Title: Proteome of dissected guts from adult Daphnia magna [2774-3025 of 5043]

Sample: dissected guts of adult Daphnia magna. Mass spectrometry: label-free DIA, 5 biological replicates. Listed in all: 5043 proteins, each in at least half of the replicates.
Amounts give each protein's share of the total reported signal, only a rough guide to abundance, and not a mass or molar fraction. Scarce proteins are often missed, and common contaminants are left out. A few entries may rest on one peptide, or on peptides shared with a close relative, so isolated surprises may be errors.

Rank	Gene	Accession	Protein	Abundance (ppm)	Found in
2774	APZ42_020174	A0A0N8DB68	Eukaryotic translation initiation factor 2 alpha kinase 1 heme-regulated eukaryotic initiation factor eif-2-alpha kinase	21	5/5
2775	APZ42_027420	A0A0N8DXN2	Polybromo	21	5/5
2776	APZ42_026403	A0A0P5YZS6	OTU domain-containing protein 6B	21	5/5
2777	APZ42_021367	A0A164WQY6	Miniature spindles-like protein	21	5/5
2778	APZ42_031913	A0A164MED2	Carboxylic ester hydrolase	21	5/5
2779	EOG090X0EPP	A0A4Y7MNR1	SPRY domain-containing protein 7	21	5/5
2780	APZ42_034170	A0A0P5YWG7	Uridine/cytidine kinase	21	5/5
2781	APZ42_030719	A0A164NHU2	Putative LETM1 and EF-hand domain-containing protein anon-60Da	21	5/5
2782	APZ42_019016	A0A164YLG2	Homeodomain-only protein	21	4/5
2783	APZ42_012191	A0A162S6J7	NHL repeat-containing protein 2	21	5/5
2784	APZ42_033833	A0A164KNF7	Epithelial splicing regulatory protein	21	5/5
2785	APZ42_016658	A0A0P5RXR3	Eukaryotic elongation factor 2 kinase	21	5/5
2786	APZ42_013831	A0A162QGI2	Non-specific serine/threonine protein kinase	21	5/5
2787	APZ42_031880	A0A0P5JM17	Pinin	21	5/5
2788	APZ42_033031	A0A0P5W6F8	Uncharacterized protein	21	5/5
2789	APZ42_028779	A0A0P6D9Z0	alpha-1,2-Mannosidase	21	5/5
2790	APZ42_020109	A0A164Y0Q5	PKS_ER domain-containing protein	21	5/5
2791	EOG090X09DZ	A0A4Y7MI90	U3 small nucleolar ribonucleoprotein protein MPP10	21	5/5
2792	APZ42_015119	A0A162P7N7	Leucine-rich repeat, immunoglobulin domain and transmembrane domain-containing 1-like protein	21	5/5
2793	APZ42_011911	A0A162CYI5	Uncharacterized protein	21	5/5
2794	APZ42_012482	A0A162RUS6	Protein kinase domain-containing protein	21	5/5
2795	APZ42_011278	A0A162SJN3	Protein FAM151A	21	5/5
2796	APZ42_033480	A0A0N8DD23	RNA helicase	21	5/5
2797	APZ42_021373	A0A164WQS2	DNA repair protein RAD50	21	5/5
2798	APZ42_014078	A0A0P6BGR1	Putative TBC1 domain family member 30	21	5/5
2799	APZ42_022986	A0A0P5EMY5	Translation initiation factor eIF-2B subunit beta	21	5/5
2800	APZ42_025066	A0A0P5YWF1	Heterogeneous nuclear ribonucleoprotein F	21	5/5
2801	APZ42_033350	A0A164L682	Transporter	21	5/5
2802	APZ42_029337	A0A0P5YL50	Class a scavenger receptor srcr domain with lysyl oxidase domain, nb: only one srcr domain	21	4/5
2803	APZ42_017016	A0A0P5C6C9	Malonyl-CoA decarboxylase, mitochondrial	21	5/5
2804	APZ42_015822	A0A162NB93	Protein PET100, mitochondrial	21	5/5
2805	APZ42_017485	A0A0P6C1E8	RAD50-interacting protein	21	5/5
2806	APZ42_004452	A0A162F0F5	Uncharacterized protein	21	5/5
2807	APZ42_027740	A0A0P5W6A4	Mitotic checkpoint control protein	21	5/5
2808	APZ42_004988	A0A0P4XD61	Mitochondrial import inner membrane translocase subunit Tim16	21	5/5
2809	APZ42_011801	A0A162T0M6	Nardilysin	21	5/5
2810	APZ42_011221	A0A162SHU9	3',5'-cyclic-AMP phosphodiesterase	21	5/5
2811	APZ42_026973	A0A164RUX5	WD repeat-containing protein 75	21	5/5
2812	APZ42_016407	A0A165AEX2	Putative Serine/threonine-protein kinase 35	21	5/5
2813	APZ42_027383	A0A164RIX2	Muscleblind 1-like protein	21	5/5
2814	APZ42_025451	A0A164T1J8	Putative Cytochrome P450 9f2	21	5/5
2815	APZ42_015303	A0A0P5S419	Cleavage and polyadenylation specificity factor subunit 5	21	5/5
2816	APZ42_030511	A0A164NLH0	Alpha-1,3-mannosyl-glycoprotein 4-beta-N-acetylglucosaminyltransferase B	21	5/5
2817	APZ42_030032	A0A164P459	Putative Hdac6	21	5/5
2818	APZ42_019456	A0A0P5AFU9	Glycolipid transfer protein	21	5/5
2819	APZ42_032743	A0A0P4YKJ3	Exocyst complex component 1	21	5/5
2820	APZ42_017031	A0A165AB43	Putative ATP synthase mitochondrial F1 complex assembly factor 2	20	5/5
2821	APZ42_023755	A0A0P5WKC2	1-acyl-sn-glycerol-3-phosphate acyltransferase epsilon	20	5/5
2822	APZ42_016803	A0A0P5AP03	Protein KRI1 homolog	20	5/5
2823	APZ42_024544	A0A162DF00	Putative CCR4-NOT transcription complex subunit	20	5/5
2824	APZ42_031771	A0A0P5ESR9	Semaphorin-2A	20	4/5
2825	APZ42_019731	A0A164XN57	Putative Transcription termination factor 2	20	5/5
2826	APZ42_015087	A0A162P6P3	Ancient ubiquitous protein 1	20	5/5
2827	APZ42_032320	A0A164M2I7	MIP18 family protein	20	5/5
2828	APZ42_033085	A0A164LD97	Elongation factor G, mitochondrial	20	5/5
2829	APZ42_017137	A0A0N8C8Y7	TIP41-like protein	20	5/5
2830	APZ42_018395	A0A0P6GDC1	Flavin reductase (NADPH)	20	5/5
2831	APZ42_020457	A0A164XHY7	Transgelin	20	4/5
2832	APZ42_027627	A0A164R629	Titin	20	5/5
2833	APZ42_018412	A0A162CHN4	Brain protein I3	20	5/5
2834	APZ42_018620	A0A0P5I1R0	Abhydrolase domain-containing protein FAM108C1	20	5/5
2835	APZ42_021389	A0A162CAF0	GRIP domain-containing protein	20	5/5
2836	APZ42_011734	A0A0P5FV55	DNA polymerase interacting tpr containing protein of 47kD	20	5/5
2837	APZ42_019136	A0A164YJS7	Parahox neighbor	20	5/5
2838	APZ42_022931	A0A0P5P8Z0	DnaJ protein 1	20	5/5
2839	APZ42_015853	A0A0P5UGX3	THO complex subunit	20	5/5
2840	APZ42_013939	A0A162QCL7	Peptidase S1 domain-containing protein	20	4/5
2841	APZ42_020222	A0A0P6F0T0	Serine/threonine-protein kinase tricorner	20	5/5
2842	APZ42_011185	A0A0P5U6R9	WD repeat-containing protein	20	5/5
2843	APZ42_020117	A0A0P5SVK8	Ah receptor-interacting protein	20	5/5
2844	APZ42_017918	A0A164ZFP2	Kinesin-like protein	20	5/5
2845	APZ42_000253	A0A162C9R4	ABC transporter, subfamily ABCB/MDR	20	5/5
2846	APZ42_017644	A0A0P5E391	Calcyphosin protein	20	4/5
2847	EOG090X07YX	A0A4Y7MHL6	EOG090X07YX	20	5/5
2848	APZ42_032456	A0A164LKW0	Casein kinase I	20	5/5
2849	APZ42_009239	A0A164E4T1	RNA-binding protein NOB1	20	4/5
2850	APZ42_014819	A0A0N8E6U5	Nuclear autoantigenic sperm protein	20	5/5
2851	APZ42_008389	A0A164ENU4	Protein kinase domain-containing protein	20	5/5
2852	APZ42_028688	A0A0P5J1T6	28S ribosomal protein S30, mitochondrial	20	5/5
2853	APZ42_010832	A0A162TDE5	Putative Thioredoxin domain-containing protein 11	20	5/5
2854	APZ42_015820	A0A0P5TAN6	Syntaxin-18	20	5/5
2855	APZ42_034136	A0A0P5NVN4	Lysosomal aspartic protease	20	5/5
2856	APZ42_030621	A0A164NPS4	Nuclear pore complex protein Nup160	20	5/5
2857	APZ42_019645	A0A164YCB8	Cytosol aminopeptidase	20	5/5
2858	EOG090X0E68	A0A4Y7MR01	ADP-ribosylation factor 6	20	5/5
2859	APZ42_021745	A0A164WHT6	Protein TBRG4	20	5/5
2860	APZ42_011169	A0A162T2P9	Component of oligomeric Golgi complex 2	20	5/5
2861	APZ42_027862	A0A0P5EH67	O-phosphoseryl-tRNA(Sec) selenium transferase	20	5/5
2862	APZ42_020494	A0A164XGB2	Putative Aspartyl-tRNA synthetase	20	5/5
2863	APZ42_015499	A0A0N8CIQ7	Endoplasmic reticulum junction formation protein lunapark	20	5/5
2864	APZ42_015548	A0A0P5VMX9	Mitochondrial inner membrane protein OXA1L	20	5/5
2865	APZ42_014537	A0A0P5WNA0	Vesicle-associated membrane protein	20	5/5
2866	APZ42_018990	A0A162CH20	Cytochrome c oxidase assembly factor 6	20	5/5
2867	APZ42_028776	A0A0P5ULR1	Large proline-rich protein BAT2	20	5/5
2868	APZ42_030797	A0A0P5UFE8	Conserved oligomeric Golgi complex subunit 5	20	5/5
2869	APZ42_014630	A0A162PSJ7	AFG3 2-like protein	20	5/5
2870	APZ42_019116	A0A164YKC7	Phosphatidylinositol-binding clathrin assembly protein	20	5/5
2871	APZ42_022640	A0A164VNI9	Uncharacterized protein	20	5/5
2872	APZ42_014455	A0A0N8CTY5	Huntingtin-interacting protein K	20	5/5
2873	APZ42_013944	A0A162QBW2	Ig-like domain-containing protein	20	5/5
2874	APZ42_027469	A0A164RLX8	Putative Blistery	20	5/5
2875	APZ42_002834	A0A164I0D6	Equilibrative nucleoside transporter 1	20	5/5
2876	APZ42_020698	A0A164XBN6	40S ribosomal protein S15	20	5/5
2877	APZ42_023227	A0A164V4D4	Putative Rho GTPase activating protein	20	5/5
2878	APZ42_026814	A0A0P5AAK5	Fibulin-5	20	5/5
2879	APZ42_011010	A0A0P5W354	FI16517p1	20	5/5
2880	APZ42_014014	A0A162QAT1	Reverse transcriptase domain-containing protein	20	4/5
2881	APZ42_019228	A0A164YEL6	Flightless-1 protein	20	5/5
2882	APZ42_017962	A0A0P6A997	Uncharacterized protein	20	5/5
2883	APZ42_019660	A0A0P5GNW3	Fumarylacetoacetate hydrolase domain-containing protein 2A	20	5/5
2884	APZ42_016147	A0A162NNX6	Pseudouridylate synthase 7	20	5/5
2885	APZ42_027562	A0A164R8R6	DNA-directed RNA polymerase subunit	20	5/5
2886	APZ42_020462	A0A164XI70	Neverland	20	5/5
2887	APZ42_002289	A0A164IDE6	Putative Pre-mRNA-splicing factor CWC22	20	5/5
2888	APZ42_025991	A0A164SJN7	PAT1 1 protein	20	5/5
2889	APZ42_018521	A0A164Z1S0	Dynactin subunit 1	20	5/5
2890	APZ42_028161	A0A0P5SYX5	Rab GTPase-activating protein	20	5/5
2891	APZ42_017917	A0A0P5T7E4	Epidermal growth factor receptor substrate 15 1-like protein	20	5/5
2892	APZ42_019191	A0A0P5VYT6	chitinase	20	5/5
2893	APZ42_027191	A0A0P5BNE7	6-phosphofructo-2-kinase	20	5/5
2894	APZ42_014122	A0A162Q0D6	Microtubule-associated protein futsch	20	5/5
2895	APZ42_017524	A0A164ZX16	Phospholipase A(2)	20	4/5
2896	APZ42_025306	A0A164T856	Fe_hyd_lg_C domain-containing protein	20	5/5
2897	APZ42_019442	A0A164Y679	Darkener of apricot-like protein	20	5/5
2898	APZ42_015552	A0A162NVT9	Putative APOBEC1 complementation factor	20	5/5
2899	APZ42_018342	A0A164Z4N7	Uncharacterized protein	20	5/5
2900	APZ42_020036	A0A164XY76	N-acetyltransferase domain-containing protein	20	5/5
2901	APZ42_028573	A0A164Q6D8	Trafficking protein particle complex subunit 11	20	5/5
2902	APZ42_026298	A0A164SC99	Peroxin-7	20	5/5
2903	EOG090X0CST	A0A0P5HWP1	EOG090X0CST	20	5/5
2904	APZ42_018347	A0A0N8B5M9	Selenoprotein S	20	5/5
2905	APZ42_015746	A0A0P6AJ24	Uncharacterized protein	19	5/5
2906	APZ42_028116	A0A0P5WQA6	RNA helicase	19	5/5
2907	APZ42_021130	A0A164X172	2,3-bisphosphoglycerate 3-phosphatase	19	5/5
2908	APZ42_011727	A0A162SYZ8	NADPH:adrenodoxin oxidoreductase, mitochondrial	19	5/5
2909	APZ42_015305	A0A0P5X6F0	Nucleoporin at 44A	19	5/5
2910	APZ42_001483	A0A164IY80	Transmembrane protein 45B	19	5/5
2911	APZ42_019696	A0A164YCS5	Putative Juvenile hormone esterase binding protein	19	5/5
2912	APZ42_018802	A0A164YTS5	Geranylgeranyl transferase type-2 subunit alpha	19	5/5
2913	APZ42_023752	A0A0P5ZK20	Protein FAM91A1	19	5/5
2914	APZ42_022475	A0A164VIF8	Uncharacterized protein	19	5/5
2915	APZ42_012438	A0A162RU05	Putative Beta-taxilin	19	5/5
2916	APZ42_033391	A0A164L4X0	V-type proton ATPase subunit B	19	4/5
2917	APZ42_007676	A0A164F5L5	Uncharacterized protein	19	5/5
2918	EOG090X0364	A0A164TZ70	EOG090X0364	19	5/5
2919	APZ42_015094	A0A162P635	Phosphoethanolamine/phosphocholine phosphatase	19	5/5
2920	APZ42_023766	A0A0P5AHS9	Elongation factor Tu, mitochondrial	19	5/5
2921	EOG090X0COM	A0A164U881	39S ribosomal protein L2, mitochondrial	19	5/5
2922	APZ42_029855	A0A0P5SKE1	U4/U6 small nuclear ribonucleoprotein Prp4	19	5/5
2923	APZ42_026496	A0A162DB39	NEDD8-activating enzyme E1 catalytic subunit	19	5/5
2924	APZ42_031216	A0A0P6C073	Serine threonine-protein kinase	19	5/5
2925	APZ42_034480	A0A164K7T2	p21-activated protein kinase-interacting protein 1	19	5/5
2926	APZ42_032693	A0A0P5Z4S2	Pancreatic triacylglycerol lipase	19	4/5
2927	APZ42_022870	A0A164VWB7	Plasminogen receptor (KT)	19	5/5
2928	LSM1	A0A162T0F7	U6 snRNA-associated Sm-like protein LSm1	19	5/5
2929	APZ42_021015	A0A0P5CB86	Autophagy-related protein 16-1	19	5/5
2930	APZ42_014918	A0A162P0S9	DNA-directed RNA polymerases I and III subunit RPAC1	19	5/5
2931	APZ42_026857	A0A164RZP5	Kelch domain-containing protein 4	19	5/5
2932	APZ42_012033	A0A0P5TEY2	Gametogenetin-binding protein	19	5/5
2933	EOG090X03QA	A0A0P5KQA6	Vacuolar protein sorting-associated protein 45	19	5/5
2934	APZ42_019855	A0A0P5UEP8	Solute carrier family 41 member 2	19	5/5
2935	APZ42_015147	A0A0P6G3C2	Exocyst complex component 7	19	5/5
2936	APZ42_033818	A0A0P6AA33	Dihydropyrimidinase-related protein	19	5/5
2937	APZ42_016663	A0A165A2B9	Large subunit GTPase 1	19	5/5
2938	APZ42_025665	A0A164SVB0	Putative Transforming acidic coiled-coil-containing protein 3	19	5/5
2939	APZ42_018399	A0A0P4ZDR5	WD repeat-containing protein 48 homolog	19	5/5
2940	APZ42_013172	A0A162R374	Putative Endoribonuclease Dicer	19	5/5
2941	APZ42_010975	A0A162TCW3	WD repeat-containing protein 7	19	5/5
2942	APZ42_011523	A0A0P5V634	Putative Obstructor-I	19	4/5
2943	APZ42_032786	A0A164LWJ8	Inner nuclear membrane Man1-like protein	19	5/5
2944	APZ42_032613	A0A0P5ST08	Replication protein A 14 kDa subunit	19	5/5
2945	APZ42_020984	A0A164WW98	Putative PTB domain-containing engulfment adapter protein 1	19	5/5
2946	APZ42_024451	A0A164U0Q6	G-protein-signaling modulator 2	19	5/5
2947	APZ42_001395	A0A164J0N5	Uncharacterized protein	19	5/5
2948	APZ42_016088	A0A162NLC8	Ran-binding protein 9	19	5/5
2949	APZ42_013619	A0A0P5CVE7	U4/U6.U5 tri-snRNP-associated protein	19	5/5
2950	APZ42_004860	A0A164GSY5	Uncharacterized protein	19	5/5
2951	APZ42_026495	A0A0P5DZX1	NEDD8-activating enzyme E1 regulatory subunit	19	5/5
2952	APZ42_022003	A0A164VZM5	Ribosome biogenesis protein BOP1 homolog	19	5/5
2953	APZ42_015141	A0A162P8H4	Protein kinase C	19	5/5
2954	APZ42_032507	A0A0N8CLT5	ABC protein, subfamily ABCA	19	5/5
2955	APZ42_027248	A0A164RFB2	Helicase SKI2W	19	5/5
2956	APZ42_016457	A0A165AFX6	Putative Glycoprotein hormone beta 5	19	5/5
2957	APZ42_026291	A0A162EDM9	4-trimethylaminobutyraldehyde dehydrogenase	19	5/5
2958	APZ42_025758	A0A0P5ZAU3	Protein CLP1 homolog	19	5/5
2959	APZ42_028232	A0A0P5KFH6	Uroporphyrinogen decarboxylase	19	5/5
2960	APZ42_030052	A0A0N8DCG0	Ubiquinone biosynthesis monooxygenase COQ6, mitochondrial	19	5/5
2961	APZ42_015941	A0A0N8D6H3	Cleavage stimulation factor 50 kDa subunit	19	5/5
2962	APZ42_011581	A0A162STH3	Polyadenylate-binding protein 2	19	5/5
2963	APZ42_025992	A0A164SJK4	Tubulin--tyrosine ligase protein 12	19	5/5
2964	APZ42_016767	A0A0P5Z8Y1	Uncharacterized protein	19	5/5
2965	APZ42_027885	A0A164QZJ7	Putative Serine/arginine-rich splicing factor 3	19	5/5
2966	APZ42_022280	A0A162C6U5	RUN and TBC1 domain-containing protein 3	19	5/5
2967	APZ42_017203	A0A0P5E9S2	Putative E3 ubiquitin-protein ligase RNF152	19	5/5
2968	APZ42_028813	A0A164Q5D4	Putative MICAL protein 2	19	5/5
2969	APZ42_034125	A0A0P5FRB0	A-kinase anchor protein 1, mitochondrial	19	5/5
2970	APZ42_019487	A0A0N8AQC0	5'-AMP-activated protein kinase catalytic subunit alpha-1	19	5/5
2971	APZ42_024908	A0A0P5HJ14	AP-3 complex subunit delta	19	5/5
2972	APZ42_018396	A0A164Z687	Exocyst complex component 5	19	5/5
2973	APZ42_023606	A0A164UTG5	Uncharacterized protein	19	4/5
2974	APZ42_024309	A0A0P5DRQ5	Contactin-associated protein 1	19	5/5
2975	APZ42_018880	A0A164YWH9	Chymotrypsin-C	19	5/5
2976	APZ42_005294	A0A164GJ24	cGMP-dependent protein kinase	19	5/5
2977	APZ42_014559	A0A162PQP9	Histone deacetylase 6-like protein	19	5/5
2978	APZ42_016138	A0A162NLH6	Putative Splicing factor 1	19	5/5
2979	APZ42_000453	A0A164JMS5	Splicing factor U2af 38 kDa subunit	19	5/5
2980	APZ42_019495	A0A164Y8C2	DRBM domain-containing protein	19	5/5
2981	APZ42_016000	A0A0P6BWB8	Caspase-8	18	5/5
2982	APZ42_014666	A0A162PPG1	Uncharacterized protein	18	5/5
2983	APZ42_031704	A0A0P4XAP2	AP-3 complex subunit sigma-2	18	5/5
2984	APZ42_027873	A0A164QZG2	Centromere/kinetochore protein zw10	18	5/5
2985	APZ42_017885	A0A164ZED2	Mesoderm induction early response protein 1	18	5/5
2986	APZ42_027264	A0A0P5D9X5	Putative Tetratricopeptide repeat protein	18	5/5
2987	APZ42_010896	A0A0P5CKE1	Protein DJ-1	18	5/5
2988	APZ42_007443	A0A164FA53	Ubiquitin-protein ligase E3C	18	4/5
2989	APZ42_012391	A0A162RRA7	Trafficking protein particle complex subunit 5	18	5/5
2990	APZ42_016908	A0A165A8K9	Tyrosine-protein phosphatase non-receptor type 9	18	5/5
2991	APZ42_020508	A0A0P5CXX9	3-oxoacyl-[acyl-carrier-protein] synthase	18	5/5
2992	EOG090X06NC	A0A4Y7MHH0	Histone acetyltransferase type B catalytic subunit	18	5/5
2993	APZ42_016633	A0A0P5WY28	Chymotrypsin proteinase 6E	18	5/5
2994	APZ42_015117	A0A162P740	ABC-type xenobiotic transporter	18	5/5
2995	APZ42_022464	A0A0P6GSG7	DNA-directed RNA polymerases I, II, and III subunit RPABC3	18	5/5
2996	APZ42_004595	A0A164GYR7	H15 domain-containing protein	18	5/5
2997	APZ42_013669	A0A0P5ZWH3	ADP-ribose pyrophosphatase, mitochondrial	18	5/5
2998	APZ42_021847	A0A0P5BVK0	Nuclear pore complex protein Nup54	18	5/5
2999	APZ42_028366	A0A0N8CE48	Putative Cell growth-regulating nucleolar protein	18	5/5
3000	APZ42_016010	A0A162NIH5	Uncharacterized protein	18	5/5
3001	APZ42_029356	A0A164PH64	COX assembly mitochondrial protein	18	5/5
3002	APZ42_033481	A0A164L0V4	Adenylyltransferase and sulfurtransferase MOCS3 homolog	18	5/5
3003	APZ42_001908	A0A164INA7	Putative Tetratricopeptide repeat protein 1	18	5/5
3004	APZ42_027203	A0A164RDI7	Tubulin polymerization-promoting family protein member 3	18	5/5
3005	APZ42_023122	A0A0P5KIA7	Lipase maturation factor	18	5/5
3006	APZ42_014166	A0A0P5ZJ71	Epimerase family protein SDR39U1	18	5/5
3007	APZ42_026702	A0A0P5TMB8	Membrane glycoprotein lig-1	18	5/5
3008	APZ42_034334	A0A164K425	Uncharacterized protein	18	5/5
3009	APZ42_029538	A0A0P5DHR4	Beta-catenin 1-like protein	18	5/5
3010	APZ42_018961	A0A0P5YY28	Galactose-3-o-sulfotransferase	18	5/5
3011	APZ42_018989	A0A0N7ZTH4	Golgin subfamily A member 6 protein	18	5/5
3012	APZ42_011348	A0A0P5R9C1	Protein FAM102B	18	5/5
3013	APZ42_016778	A0A0P5Z296	Coiled-coil-helix-coiled-coil-helix domain-containing protein	18	5/5
3014	APZ42_020217	A0A164Y3W7	Nuclear cap-binding protein subunit 2	18	5/5
3015	APZ42_013177	A0A162R3C6	Leucine-rich repeat and WD repeat-containing protein	18	5/5
3016	RXR	A1XQQ1	Retinoic acid receptor RXR-alpha-A	18	5/5
3017	APZ42_010853	A0A162T8U0	D-2-hydroxyglutarate dehydrogenase, mitochondrial	18	5/5
3018	APZ42_030357	A0A0P5B0I5	Galactosylgalactosylxylosylprotein 3-beta-glucuronosyltransferase	18	5/5
3019	APZ42_030794	A0A0P5EUL4	RNA-splicing ligase RtcB homolog	18	5/5
3020	APZ42_029819	A0A164PAD7	Ubiquitin carboxyl-terminal hydrolase FAF-X	18	5/5
3021	APZ42_006775	A0A0P5EG49	Retrovirus-related Pol polyprotein from transposon TNT 1-94	18	5/5
3022	APZ42_001054	A0A0P5HGC5	Adenylate cyclase	18	5/5
3023	APZ42_031710	A0A164MKR8	Homocysteine S-methyltransferase ybgG	18	5/5
3024	APZ42_001402	A0A164J0F4	Uncharacterized protein	18	5/5
3025	APZ42_030071	A0A164P328	Chorion peroxidase	18	5/5